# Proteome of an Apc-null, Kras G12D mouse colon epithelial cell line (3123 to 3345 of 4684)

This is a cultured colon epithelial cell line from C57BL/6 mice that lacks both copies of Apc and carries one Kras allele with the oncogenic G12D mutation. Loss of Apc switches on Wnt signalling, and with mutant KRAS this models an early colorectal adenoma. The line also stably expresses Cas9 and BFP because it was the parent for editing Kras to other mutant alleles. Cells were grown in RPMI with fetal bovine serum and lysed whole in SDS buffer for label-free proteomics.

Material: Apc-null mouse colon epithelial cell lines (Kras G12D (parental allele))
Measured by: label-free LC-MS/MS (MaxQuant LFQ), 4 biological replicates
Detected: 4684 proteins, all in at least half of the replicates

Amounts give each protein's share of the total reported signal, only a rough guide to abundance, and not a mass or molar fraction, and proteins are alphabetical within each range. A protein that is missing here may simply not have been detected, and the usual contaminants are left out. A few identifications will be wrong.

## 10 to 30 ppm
Aagab (Alpha- and gamma-adaptin-binding protein p34); Acot8 (Acyl-coenzyme A thioesterase 8); Aftph (Aftiphilin); Agpat2 (1-acyl-sn-glycerol-3-phosphate acyltransferase beta); Ahsa2 (Activator of 90 kDa heat shock protein ATPase homolog 2); Ak6 (Adenylate kinase isoenzyme 6); Ankrd28 (Serine/threonine-protein phosphatase 6 regulatory ankyrin repeat subunit A); Ap1m2 (AP-1 complex subunit mu-2); Arhgap12 (Rho GTPase-activating protein 12); Arhgef12 (Rho guanine nucleotide exchange factor 12); Arid2 (AT-rich interactive domain-containing protein 2); Ascc2 (Activating signal cointegrator 1 complex subunit 2); Aven (Cell death regulator Aven); Avl9 (Late secretory pathway protein AVL9 homolog); Bcat1 (Branched-chain-amino-acid aminotransferase, cytosolic); Bcl2l1 (Bcl-2-like protein 1); Birc5 (Baculoviral IAP repeat-containing protein 5); Bles03 (UPF0696 protein C11orf68 homolog); Bub1b (Mitotic checkpoint serine/threonine-protein kinase BUB1 beta).
Cask (Peripheral plasma membrane protein CASK); Ccdc93 (Coiled-coil domain-containing protein 93); Ccnt1 (Cyclin-T1); Ccs (Copper chaperone for superoxide dismutase); Cdc34 (Ubiquitin-conjugating enzyme E2 R1); Cds2 (Phosphatidate cytidylyltransferase 2); Celf1 (CUGBP Elav-like family member 1); Cers5 (Ceramide synthase 5); Cggbp1 (CGG triplet repeat-binding protein 1); Chmp3 (Charged multivesicular body protein 3); Chtf18 (Chromosome transmission fidelity protein 18 homolog); Coa7 (Cytochrome c oxidase assembly factor 7); Cog4 (Conserved oligomeric Golgi complex subunit 4); Col7a1 (Collagen alpha-1(VII) chain); Commd4 (COMM domain-containing protein 4); Ctcf (Transcriptional repressor CTCF); Ctdp1 (RNA polymerase II subunit A C-terminal domain phosphatase); Ctsa (Lysosomal protective protein); Dcaf1 (DDB1- and CUL4-associated factor 1).
Ddt (D-dopachrome decarboxylase); Ddx41 (Probable ATP-dependent RNA helicase DDX41); Derl1 (Derlin-1); Dhps (Deoxyhypusine synthase); Dhrs13 (Dehydrogenase/reductase SDR family member 13); Dhtkd1 (2-oxoadipate dehydrogenase complex component E1); Dip2b (Disco-interacting protein 2 homolog B); Dlgap5 (Disks large-associated protein 5); Dph6 (Diphthine--ammonia ligase); Dus2 (tRNA-dihydrouridine(20) synthase [NAD(P)+]-like); Dynlt3 (Dynein light chain Tctex-type 3); Edc3 (Enhancer of mRNA-decapping protein 3); Eif1ax (Eukaryotic translation initiation factor 1A, X-chromosomal); Eipr1 (EARP and GARP complex-interacting protein 1); Ell (RNA polymerase II elongation factor ELL); Elmo2 (Engulfment and cell motility protein 2); Eloa (Elongin-A); Elovl1 (Very long chain fatty acid elongase 1); Ercc4 (DNA repair endonuclease XPF).
Ergic2 (Endoplasmic reticulum-Golgi intermediate compartment protein 2); Evpl (Envoplakin); Exosc5 (Exosome complex component RRP46); Fbxo3 (F-box only protein 3); Fem1b (Protein fem-1 homolog B); Fkbp9 (Peptidyl-prolyl cis-trans isomerase FKBP9); Foxo1 (Forkhead box protein O1); Gaa (Lysosomal alpha-glucosidase); Gclc (Glutamate--cysteine ligase catalytic subunit); Gga2 (ADP-ribosylation factor-binding protein GGA2); Gga3 (ADP-ribosylation factor-binding protein GGA3); Gins1 (DNA replication complex GINS protein PSF1); Git2 (ARF GTPase-activating protein GIT2); Gkap1 (G kinase-anchoring protein 1); Gng12 (Guanine nucleotide-binding protein G(I)/G(S)/G(O) subunit gamma-12); Golga5 (Golgin subfamily A member 5); Gpt2 (Alanine aminotransferase 2); Guk1 (Guanylate kinase); Gys1 (Glycogen [starch] synthase, muscle).
H2-D1/H2-L (H-2 class I histocompatibility antigen, D-B alpha chain); H2ac21 (Histone H2A type 2-B); Hagh (Hydroxyacylglutathione hydrolase, mitochondrial); Haus3 (HAUS augmin-like complex subunit 3); Haus7 (HAUS augmin-like complex subunit 7); Hint2 (Adenosine 5'-monophosphoramidase HINT2); Hsdl2 (Hydroxysteroid dehydrogenase-like protein 2); Ifi211/Ifi205a (Interferon-activable protein 211); Igsf8 (Immunoglobulin superfamily member 8); Ints12 (Integrator complex subunit 12); Ints2 (Integrator complex subunit 2); Ints4 (Integrator complex subunit 4); Isg20l2 (Interferon-stimulated 20 kDa exonuclease-like 2); Kif1c (Kinesin-like protein KIF1C); Knop1 (Lysine-rich nucleolar protein 1); L1cam (Neural cell adhesion molecule L1); Lrch3 (DISP complex protein LRCH3); Lrrc1 (Leucine-rich repeat-containing protein 1); Maff (Transcription factor MafF).
Map2k2 (Dual specificity mitogen-activated protein kinase kinase 2); Mapre2 (Microtubule-associated protein RP/EB family member 2); Mastl (Serine/threonine-protein kinase greatwall); Mccc2 (Methylcrotonoyl-CoA carboxylase beta chain, mitochondrial); Mcfd2 (Multiple coagulation factor deficiency protein 2 homolog); Med14 (Mediator of RNA polymerase II transcription subunit 14); Med19 (Mediator of RNA polymerase II transcription subunit 19); Mlh1 (DNA mismatch repair protein Mlh1); Mpi (Mannose-6-phosphate isomerase); Mpst (3-mercaptopyruvate sulfurtransferase); Mrpl11 (Large ribosomal subunit protein uL11m); Mrpl13 (Large ribosomal subunit protein uL13m); Mrpl19 (Large ribosomal subunit protein bL19m); Mrpl20 (Large ribosomal subunit protein bL20m); Mrpl21 (Large ribosomal subunit protein bL21m); Mrpl39 (Large ribosomal subunit protein mL39); Mrpl41 (Large ribosomal subunit protein mL41); Mrpl44 (Large ribosomal subunit protein mL44); Mrpl45 (Large ribosomal subunit protein mL45).
Mrps15 (Small ribosomal subunit protein uS15m); Mrps18b (Small ribosomal subunit protein mS40); Mtch1 (Mitochondrial carrier homolog 1); Mtmr7 (Phosphatidylinositol-3-phosphate phosphatase MTMR7); Myo5b (Unconventional myosin-Vb); Nat2 (Arylamine N-acetyltransferase 2); Ndufs4 (NADH dehydrogenase [ubiquinone] iron-sulfur protein 4, mitochondrial); Nfat5 (Nuclear factor of activated T-cells 5); Nfib (Nuclear factor 1 B-type); Nfyb (Nuclear transcription factor Y subunit beta); Nipsnap3b (Protein NipSnap homolog 3B); Noa1 (Nitric oxide-associated protein 1); Npnt (Nephronectin); Nptn (Neuroplastin); Pak4 (Serine/threonine-protein kinase PAK 4); Pcm1 (Pericentriolar material 1 protein); Pcnt (Pericentrin); Pdpk1 (3-phosphoinositide-dependent protein kinase 1); Phf6 (PHD finger protein 6).
Pi4ka (Phosphatidylinositol 4-kinase alpha); Pik3r2 (Phosphatidylinositol 3-kinase regulatory subunit beta); Plgrkt (Plasminogen receptor (KT)); Plxna1 (Plexin-A1); Pmf1 (Polyamine-modulated factor 1); Pof1b (Protein POF1B); Pold2 (DNA polymerase delta subunit 2); Pole4 (DNA polymerase epsilon subunit 4); Polr2d (DNA-directed RNA polymerase II subunit RPB4); Prpf38b (Pre-mRNA-splicing factor 38B); Psmg4 (Proteasome assembly chaperone 4); Pter (N-acetyltaurine hydrolase); Ptgr1 (Prostaglandin reductase 1); Ptpn1 (Tyrosine-protein phosphatase non-receptor type 1); Pyhin1 (Pyrin and HIN domain-containing protein 1); Q8C3W1 (Uncharacterized protein C1orf198 homolog); Q8R3Y5 (Uncharacterized protein C19orf47 homolog); Q91V76 (Ester hydrolase C11orf54 homolog); Q9CWU4 (UPF0690 protein C1orf52 homolog).
Rab12 (Ras-related protein Rab-12); Rab23 (Ras-related protein Rab-23); Rab9a (Ras-related protein Rab-9A); Rbfox2 (RNA binding protein fox-1 homolog 2); Rbm7 (RNA-binding protein 7); Reep5 (Receptor expression-enhancing protein 5); Rell1 (RELT-like protein 1); Rnaseh2a (Ribonuclease H2 subunit A); Rpp38 (Ribonuclease P protein subunit p38); Samd9l (Sterile alpha motif domain-containing protein 9-like); Sdf2l1 (Stromal cell-derived factor 2-like protein 1); Sipa1l3 (Signal-induced proliferation-associated 1-like protein 3); Sirt2 (NAD-dependent protein deacetylase sirtuin-2); Slc25a1 (Tricarboxylate transport protein, mitochondrial); Slc25a32 (Solute carrier family 25 member 32); Slc39a10 (Zinc transporter ZIP10); Slc44a1 (Choline transporter-like protein 1); Smap1 (Stromal membrane-associated protein 1); Smg7 (Nonsense-mediated mRNA decay factor SMG7).
Smg8 (Nonsense-mediated mRNA decay factor SMG8); Snapin (SNARE-associated protein Snapin); Snx18 (Sorting nexin-18); Snx7 (Sorting nexin-7); Sorcs2 (VPS10 domain-containing receptor SorCS2); Spin1 (Spindlin-1); Spint1 (Kunitz-type protease inhibitor 1); Sra1 (Steroid receptor RNA activator 1); Srbd1 (S1 RNA-binding domain-containing protein 1); Srp9 (Signal recognition particle 9 kDa protein); Ssbp1 (Single-stranded DNA-binding protein, mitochondrial); Stim2 (Stromal interaction molecule 2); Stk4 (Serine/threonine-protein kinase 4); Stt3b (Dolichyl-diphosphooligosaccharide--protein glycosyltransferase subunit STT3B); Synj1 (Synaptojanin-1); Sypl1 (Synaptophysin-like protein 1); Taf10 (Transcription initiation factor TFIID subunit 10); Taok3 (Serine/threonine-protein kinase TAO3); Tbc1d2 (TBC1 domain family member 2A).
Tbc1d5 (TBC1 domain family member 5); Timm17b (Mitochondrial import inner membrane translocase subunit Tim17-B); Tjap1 (Tight junction-associated protein 1); Tmem209 (Transmembrane protein 209); Tmem245 (Transmembrane protein 245); Tmem87a (Transmembrane protein 87A); Tnfaip3 (Tumor necrosis factor alpha-induced protein 3); Tnrc6b (Trinucleotide repeat-containing gene 6B protein); Tor2a (Torsin-2A); Trim32 (E3 ubiquitin-protein ligase TRIM32); Trip6 (Thyroid receptor-interacting protein 6); Trmt10c (tRNA methyltransferase 10 homolog C); Trmt5 (tRNA (guanine(37)-N(1))-methyltransferase); Tspyl1 (Testis-specific Y-encoded-like protein 1); Ttf2 (Transcription termination factor 2); Ttk (Dual specificity protein kinase TTK); Tubgcp4 (Gamma-tubulin complex component 4); Tut1 (Speckle targeted PIP5K1A-regulated poly(A) polymerase); Uba5 (Ubiquitin-like modifier-activating enzyme 5).
Ube2a (Ubiquitin-conjugating enzyme E2 A); Ubfd1 (Ubiquitin domain-containing protein UBFD1); Ubxn6 (UBX domain-containing protein 6); Utp11 (Probable U3 small nucleolar RNA-associated protein 11); Vps52 (Vacuolar protein sorting-associated protein 52 homolog); Wdhd1 (WD repeat and HMG-box DNA-binding protein 1); Wdr55 (WD repeat-containing protein 55); Wdr82 (WD repeat-containing protein 82); Xrcc1 (DNA repair protein XRCC1); Xrcc4 (DNA repair protein XRCC4); Zc3h14 (Zinc finger CCCH domain-containing protein 14); Zfand5 (AN1-type zinc finger protein 5); Zfand6 (AN1-type zinc finger protein 6); Znf512 (Zinc finger protein 512).